Title: Canis lupus Calcium binding protein 39 (CAB39) [E2R8W7]

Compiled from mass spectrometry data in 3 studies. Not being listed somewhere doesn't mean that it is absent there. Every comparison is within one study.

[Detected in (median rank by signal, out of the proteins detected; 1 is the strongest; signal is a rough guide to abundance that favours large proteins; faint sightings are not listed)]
- endothelial colony-forming cells  no. 1700 of 7200 (1 study)

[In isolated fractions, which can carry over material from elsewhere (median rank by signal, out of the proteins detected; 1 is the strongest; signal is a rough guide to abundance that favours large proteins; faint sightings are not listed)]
- distal colon, mucus  no. 900 of 3600 (1 study)
- ileum, mucus  no. 920 of 3100 (1 study)
- jejunum, mucus  no. 970 of 3500 (1 study)

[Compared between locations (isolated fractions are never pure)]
- pooled cerebrospinal fluid from dogs; SEC fraction 3 vs SEC fraction 4: 11-fold higher (n=3)
- pooled cerebrospinal fluid from dogs; SEC fraction 3 vs SEC fraction 5: 42-fold higher (n=3)